**CCT2 T-complex protein 1 subunit beta in Drosophila melanogaster**

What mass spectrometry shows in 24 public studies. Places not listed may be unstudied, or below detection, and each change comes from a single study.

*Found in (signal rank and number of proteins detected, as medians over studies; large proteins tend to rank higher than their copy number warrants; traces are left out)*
- S2R+ cells; rank 55 of 4200 (1 study)
- S2 cells (Drosophila melanogaster with Cricket paralysis virus); rank 67 of 1400 (1 study)
- S2 cells; rank 72 of 1400 (1 study)
- testis; rank 150 of 5700 (1 study)
- trachea; rank 72 of 700 (1 study)
- embryo; rank 170 of 1600 (1 study)
- larva; rank 640 of 5100 (2 studies, 500 to 770)
- prepupa; rank 750 of 6900 (1 study)
- midgut; rank 360 of 1400 (3 studies, 340 to 390)
- flight muscle; rank 460 of 2200 (1 study)
- head; rank 800 of 5300 (3 studies, 620 to 800)
- whole body; rank 1100 of 4300 (2 studies, 980 to 1100)

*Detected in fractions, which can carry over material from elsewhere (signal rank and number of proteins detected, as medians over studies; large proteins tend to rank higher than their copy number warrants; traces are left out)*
- L2-4 cells, cytoplasm; rank 160 of 3300 (1 study)
- L2-4 cells, soluble nuclear extract; rank 180 of 3800 (1 study)
- L2-4 cells, membranes; rank 190 of 3900 (1 study)
- L2-4 cells, chromatin; rank 220 of 3400 (1 study)
- brain, mitochondria; rank 290 of 2000 (1 study)
- S2 cells, lipid droplets; rank 430 of 4100 (1 study)
- Kc167 cells, nucleus; rank 680 of 3600 (1 study)
- L2-4 cells, final pellet; rank 760 of 3300 (1 study)

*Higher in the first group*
- dissected guts of adult male Drosophila melanogaster; P. entomophila infection (16 h) vs uninfected: 1.7-fold (n=5)
- dissected guts of adult female Drosophila melanogaster; P. entomophila infection (16 h) vs uninfected: 2.2-fold (n=5)

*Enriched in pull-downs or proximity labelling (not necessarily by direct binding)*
- anti-FLAG pull-downs from nuclear extracts of Drosophila melanogaster early embryos; catalytic-dead FLAG-HA-dSetDB1 pull-down vs control pull-down: quantified only in dSetDB1 catalytic dead (n=3)
- NeutrAvidin pull-downs of biotinylated proteins from fat body of Drosophila melanogaster larvae 0 h after wing imaginal disc ablation; Golgi Mgat2-TurboID vs lacZ without TurboID: 2-fold (n=3)
- NeutrAvidin pull-downs of biotinylated proteins from fat body of Drosophila melanogaster larvae 0 h after wing imaginal disc ablation; cytosolic V5-TurboID vs lacZ without TurboID: 4-fold (n=3)
- NeutrAvidin pull-downs of biotinylated proteins from fat body of non-ablated Drosophila melanogaster larvae, sampled at the 0 h time point; Golgi Mgat2-TurboID vs lacZ without TurboID: 2.3-fold (n=3)
- NeutrAvidin pull-downs of biotinylated proteins from fat body of non-ablated Drosophila melanogaster larvae, sampled at the 0 h time point; cytosolic V5-TurboID vs lacZ without TurboID: 12-fold (n=3)
- NeutrAvidin pull-downs of biotinylated proteins from fat body of non-ablated Drosophila melanogaster larvae, sampled at the 6 h time point; Golgi Mgat2-TurboID vs lacZ without TurboID: 2.6-fold (n=3)
- biotinylated proteins pulled down from larval hemolymph of Drosophila melanogaster expressing a biotin ligase in the fat body; Golgi Mgat2-TurboID vs lacZ control without TurboID: 13-fold (n=3)
- biotinylated proteins pulled down from larval hemolymph of Drosophila melanogaster expressing a biotin ligase in the fat body; ER BirA*G3-ER vs lacZ control without TurboID: 11-fold (n=3)
- anti-dCoREST pull-downs from nuclear extracts of Drosophila melanogaster S2 cells; anti-dCoREST pull-down vs IgG control: 11-fold (n=4)

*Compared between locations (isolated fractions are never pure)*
- Drosophila melanogaster; jump muscle vs flight muscle: 1.4-fold higher (n=2)

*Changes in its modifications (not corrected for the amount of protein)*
- K154 SUMOylation (diGly remnant on lysine) (Q9W392): ovaries of adult Drosophila melanogaster, Ni-affinity purified and K-GG enriched; 6xHis-SUMO-TR pull-down vs wild-type control pull-down: quantified only in His-SUMO (n=3)